Metabolites identified in feces of mice fed an inulin prebiotic diet (Mus musculus)

Fecal pellets were collected on several days from mice given inulin as a prebiotic, extracted with a phospholipid-removal kit, and analysed by untargeted LC-MS/MS. Inulin is a fructose polymer that host enzymes cannot digest. It reaches the colon, where gut bacteria ferment it. Compounds were named by matching their fragment spectra to reference libraries.

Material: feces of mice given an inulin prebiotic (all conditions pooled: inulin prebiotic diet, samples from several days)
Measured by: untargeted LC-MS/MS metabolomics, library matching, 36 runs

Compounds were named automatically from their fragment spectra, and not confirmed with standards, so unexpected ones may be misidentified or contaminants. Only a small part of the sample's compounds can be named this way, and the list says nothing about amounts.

12-Ketolithocholic acid  seen in 36 of 36 runs
Lithocholic acid  seen in 34 of 36 runs
Pantothenic acid  seen in 33 of 36 runs
Azelaic acid  seen in 32 of 36 runs
Enterolactone  seen in 32 of 36 runs
Glycyl-phenylalanine  seen in 32 of 36 runs
Tetrahydroharman-3-carboxylic acid  seen in 30 of 36 runs
Diferuloylputrescine  seen in 28 of 36 runs
Tyrosyl-proline  seen in 27 of 36 runs
gamma-Glutamylmethionine  seen in 23 of 36 runs
N-Acetylmuramic acid  seen in 19 of 36 runs
Cholic acid  seen in 18 of 36 runs
N-Acetylphenylalanine  seen in 17 of 36 runs
N,N'-Diacetylcadaverine  seen in 13 of 36 runs
Trp-Phe  seen in 12 of 36 runs
Asp-Phe  seen in 9 of 36 runs
Loliolide  seen in 9 of 36 runs
Trp-Trp  seen in 9 of 36 runs
Methionine  seen in 8 of 36 runs
Phenylalanyl-tryptophan  seen in 8 of 36 runs
3a-7,12-Diketo-cholanic acid  seen in 7 of 36 runs
Glu-Tyr  seen in 7 of 36 runs
Trihydroxycholestanoic acid  seen in 7 of 36 runs
Sinapic acid  seen in 6 of 36 runs
3alpha,6beta,7beta,12alpha-Tetrahydroxy-5beta-cholan-24-oic acid  seen in 4 of 36 runs
Asparaginyl-phenylalanine  seen in 4 of 36 runs
Sebacic acid  seen in 4 of 36 runs
Citrulline  seen in 3 of 36 runs
Indolelactic acid  seen in 3 of 36 runs
Phenylacetylglycine  seen in 3 of 36 runs
Tryptophan  seen in 2 of 36 runs

The secondary bile acids lithocholic and 12-ketolithocholic acid, which gut bacteria make from host bile acids, were found in nearly every run, as was the microbial lignan product enterolactone; the bacterial cell-wall sugar N-acetylmuramic acid was also detected. Several plant compounds, such as diferuloylputrescine and loliolide, most likely come from the chow, and many short dipeptides were also detected. Library matching cannot reliably tell apart bile acid isomers, so individual bile acid names should be treated as tentative. Pellets were collected over several days, so many runs are likely repeat samples from the same mice rather than separate animals.